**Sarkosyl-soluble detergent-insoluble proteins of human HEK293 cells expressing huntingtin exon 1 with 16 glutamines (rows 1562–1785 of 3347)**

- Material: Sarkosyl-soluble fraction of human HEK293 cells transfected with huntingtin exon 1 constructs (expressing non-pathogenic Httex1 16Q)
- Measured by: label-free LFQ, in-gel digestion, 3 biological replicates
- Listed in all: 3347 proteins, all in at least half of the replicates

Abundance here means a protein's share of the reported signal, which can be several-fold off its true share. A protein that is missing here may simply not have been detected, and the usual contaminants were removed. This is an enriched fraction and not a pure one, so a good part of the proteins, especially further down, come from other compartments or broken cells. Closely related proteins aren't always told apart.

Gene name,Share (ppm),Usual location
C18orf21,30,
SPIN1,29,nucleus and nucleolus
PPWD1,29,nucleus
NCLN,29,endoplasmic reticulum
P3H1,29,endoplasmic reticulum and secreted
ACTR2,29,cytoplasm and cytoskeleton
DMAC2,29,mitochondrion
NSL1,29,nucleus and chromosome
NSD3,29,nucleus and chromosome
KIAA1671,29,
SENP1,29,nucleus and cytoplasm
HLTF,29,cytoplasm and nucleus
AFF4,29,nucleus and chromosome
EPB41L3,29,cytoplasm and cytoskeleton
CLPB,29,mitochondrion
ZNF706,29,cytoplasm and nucleus
DYNLRB1,29,cytoplasm and cytoskeleton
PPID,28,cytoplasm and nucleus
UBA1,28,cytoplasm and mitochondrion
EDC3,28,cytoplasm and p-body
C19orf47,28,
ZIC2,28,nucleus and cytoplasm
CALR,28,endoplasmic reticulum and cytoplasm
YARS1,28,cytoplasm and nucleus
SIX1,28,nucleus and cytoplasm
CAMK2D,28,cell membrane and sarcolemma
NF2,28,cell projection and filopodium membrane
TFB1M,28,mitochondrion
INTS12,28,nucleus
ATP5F1C,28,mitochondrion
DNMT3A,28,nucleus and chromosome
TMEM201,28,nucleus and cytoplasm
ZMYND8,28,nucleus and chromosome
C2orf49,28,nucleus
EIF4E2,28,cytoplasm and p-body
KGD4,28,mitochondrion
RNF138,28,chromosome
NSRP1,28,nucleus
ESS2,28,nucleus
CLK3,28,nucleus and cytoplasm
LOC400499,28,
ASPH,28,endoplasmic reticulum and sarcoplasmic reticulum membrane
RSRC1,28,nucleus and cytoplasm
LEMD2,28,nucleus and cytoplasm
GPATCH8,28,
HERC5,28,cytoplasm and perinuclear region
SRPK2,27,cytoplasm and nucleus
TSR1,27,nucleus and nucleolus
RBX1,27,cytoplasm and nucleus
PYCR2,27,cytoplasm and mitochondrion
HOXA10,27,nucleus
TTC21B,27,cytoplasm and cytoskeleton
ZNF629,27,nucleus
NCS1,27,Golgi and postsynaptic density
DAP3,27,mitochondrion
LACTB,27,mitochondrion
BRCC3,27,nucleus and cytoplasm
TAF2,27,nucleus
GTF2F2,27,nucleus
CCNK,27,nucleus
SAMD1,27,nucleus and chromosome
PRCC,27,nucleus
MPRIP,27,cytoplasm and cytoskeleton
TFDP1,27,nucleus and cytoplasm
CSRP2,27,nucleus
MED11,27,nucleus
ZNF362,27,nucleus
CORO1B,27,cytoplasm and cytoskeleton
ZNF148,27,nucleus
AP3M1,26,Golgi and cytoplasmic vesicle membrane
PARP2,26,nucleus and chromosome
MRRF,26,mitochondrion
SLC16A1,26,cell membrane and basolateral cell membrane
SPATS2L,26,cytoplasm and nucleus
PTRH1,26,
INTS13,26,nucleus and cytoplasm
A2ML1,26,secreted
NSD1,26,nucleus and chromosome
DHX38,26,nucleus
CADM1,26,cell membrane and synapse
FMNL2,26,cytoplasm
B3GALT6,26,Golgi
MRGBP,26,nucleus
GNB4,26,
MRPL53,26,mitochondrion
ORC3,26,nucleus and chromosome
PTRHD1,26,
LRRC47,26,
MTHFD1,26,cytoplasm
CHID1,26,secreted and lysosome
IPO7,26,cytoplasm and nucleus
GTF2A2,26,nucleus
DNAJB1,25,cytoplasm and nucleus
PDIA6,25,endoplasmic reticulum and cell membrane
HOXA11,25,nucleus
DLAT,25,mitochondrion
ANAPC5,25,nucleus and cytoplasm
CABIN1,25,nucleus
IWS1,25,nucleus
CDC6,25,nucleus and cytoplasm
PNPT1,25,cytoplasm and mitochondrion
ATP5MG,25,mitochondrion
HBS1L,25,cytoplasm
LBR,25,nucleus and endoplasmic reticulum
PSMD11,25,nucleus and cytoplasm
MLLT10,25,nucleus
ING5,25,nucleus and chromosome
CLTB,25,cytoplasmic vesicle membrane and membrane
GEMIN2,25,nucleus and gem
ZBTB10,25,nucleus
RAB10,25,cytoplasmic vesicle membrane and Golgi
CDC16,25,cytoplasm and cytoskeleton
MCTS1,25,cytoplasm
GSTP1,25,cytoplasm and mitochondrion
SUV39H2,25,nucleus and chromosome
MAP1B,25,cytoplasm and cytoskeleton
EMSY,25,nucleus
HOXA13,25,nucleus
CANX,25,endoplasmic reticulum and mitochondrion
PAX6,25,nucleus
SLC25A11,25,mitochondrion
PATJ,24,cell junction and tight junction
GTF2B,24,nucleus and chromosome
ATRX,24,nucleus and chromosome
NAP1L4,24,nucleus and cytoplasm
SLC39A7,24,endoplasmic reticulum and Golgi
ZNF830,24,nucleus and chromosome
PSMB5,24,cytoplasm and nucleus
ASPM,24,cytoplasm and cytoskeleton
NFYB,24,nucleus
HOXC9,24,nucleus
PRIM2,24,
ATF3,24,nucleus
RNF40,24,nucleus
MRPS34,24,mitochondrion
YTHDF1,24,cytoplasm and p-body
PSMA5,24,cytoplasm and nucleus
DNAJC19,24,mitochondrion
NRM,24,nucleus
ATP5ME,24,mitochondrion
ZCRB1,24,nucleus and nucleoplasm
SUGP1,24,nucleus
HOXD13,24,nucleus
FBXO28,23,chromosome and centromere
ANKHD1,23,cytoplasm
GRN,23,secreted and lysosome
RNF169,23,chromosome and nucleus
ZC3H4,23,chromosome
CDCA2,23,nucleus
TSN,23,cytoplasm and nucleus
CENPK,23,nucleus and chromosome
PLS3,23,cytoplasm
POLB,23,nucleus and cytoplasm
VDAC3,23,mitochondrion and membrane
SMPDL3B,23,secreted and cell membrane
ZNF146,23,nucleus
TRAM1,23,endoplasmic reticulum
MT-CO2,23,mitochondrion
LSM4,23,nucleus
PCMT1,23,cytoplasm and cytosol
TERF1,23,nucleus and cytoplasm
PSMD8,23,
CDKN2AIP,23,nucleus and nucleoplasm
STOML2,23,cell membrane and mitochondrion
PPIF,23,mitochondrion
MBD1,23,nucleus and chromosome
PSMA4,23,cytoplasm and nucleus
PDIA4,23,endoplasmic reticulum and melanosome
KIFC1,23,nucleus and cytoplasm
INTS5,23,nucleus and cytoplasm
ZRANB2,23,nucleus
RP9,23,nucleus
PFDN2,23,nucleus and cytoplasm
NCAPD3,23,nucleus
CAAP1,23,
NDUFA9,23,mitochondrion
POU3F2,23,nucleus
ZMAT5,23,nucleus
ZCCHC17,22,nucleus and nucleolus
PDAP1,22,
PKP4,22,cell junction and desmosome
CHD8,22,nucleus
GMPS,22,cytoplasm and cytosol
PIK3R2,22,
TTF1,22,nucleus and nucleolus
ATP6V1H,22,cytoplasmic vesicle and clathrin-coated vesicle membrane
RAP2B,22,recycling endosome membrane
NMNAT1,22,nucleus
HARS1,22,cytoplasm
SELENOH,22,
GLIPR2,22,Golgi
GTPBP1,22,cytoplasm
MED10,22,nucleus
C1orf174,22,nucleus
BSG,22,melanosome and cell membrane
NES,22,
TRIM27,22,nucleus and cytoplasm
CDC37,22,cytoplasm
COPS4,21,cytoplasm and nucleus
HSP90B1,21,endoplasmic reticulum and sarcoplasmic reticulum lumen
VEZF1,21,nucleus
MRPS25,21,mitochondrion
AGK,21,mitochondrion
SOD1,21,cytoplasm and nucleus
L1RE1,21,nucleus and nucleolus
PTMA,21,nucleus
TRMT10C,21,mitochondrion
CNOT3,21,cytoplasm and nucleus
NELFB,21,nucleus
TKT,21,
CLK1,21,nucleus
BLVRB,21,cytoplasm
NDUFS3,21,mitochondrion
WDR55,21,nucleus and nucleolus
MPP2,21,cytoplasm and cytoskeleton
OTUD3,21,cytoplasm and nucleus
CAND1,21,cytoplasm and nucleus
MGST3,21,mitochondrion
MRFAP1,21,nucleus and cytoplasm
TEFM,21,mitochondrion
EIF2B1,21,cytoplasm and cytosol
PDIA5,21,endoplasmic reticulum
KIF18B,21,nucleus and cytoplasm
BCAP31,21,endoplasmic reticulum